== Effect of rapalog on miniTurbo proximity labelling in a Plasmodium falciparum control line with an ER-anchored FKBP ==

This line expresses a GFP-tagged FKBP anchored at the ER together with the biotin ligase miniTurbo fused to FRB. Rapalog joins FKBP and FRB, recruiting the ligase to the generic ER anchor. Biotin was added for a short pulse with or without rapalog, and labelled proteins were captured on streptavidin. This design shows which proteins are labelled simply because rapalog relocates the ligase, without any specific bait.

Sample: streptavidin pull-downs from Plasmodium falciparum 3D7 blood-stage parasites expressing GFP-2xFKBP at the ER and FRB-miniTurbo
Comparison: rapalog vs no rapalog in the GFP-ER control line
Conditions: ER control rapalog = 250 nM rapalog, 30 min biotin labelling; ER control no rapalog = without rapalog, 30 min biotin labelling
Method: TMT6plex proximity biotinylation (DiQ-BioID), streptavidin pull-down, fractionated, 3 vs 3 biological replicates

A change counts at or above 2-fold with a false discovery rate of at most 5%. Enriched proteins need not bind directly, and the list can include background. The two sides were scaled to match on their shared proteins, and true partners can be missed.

Of 2635 proteins tested, 3 were enriched.

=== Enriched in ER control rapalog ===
{"Gene": "MyoA", "Protein name": "Myosin-A", "Factor": "2.8×", "Replicates agreeing": "3/3", "q": 0.0004}
{"Gene": "PF3D7_0931400", "Protein name": "PUB domain-containing protein, putative", "Factor": "2.2×", "Replicates agreeing": "3/3", "q": 0.0002}
{"Gene": "PF3D7_1346100", "Protein name": "Protein transport protein SEC61 subunit alpha", "Factor": "2×", "Replicates agreeing": "3/3", "q": 0.0003}

FKBP35 is the parasite's own FKBP-domain protein. It can bind rapalog and so tether FRB-miniTurbo to itself, which makes it a rapalog artefact rather than an ER neighbour. SEC61 alpha, the core of the ER translocon, fits labelling at the ER surface.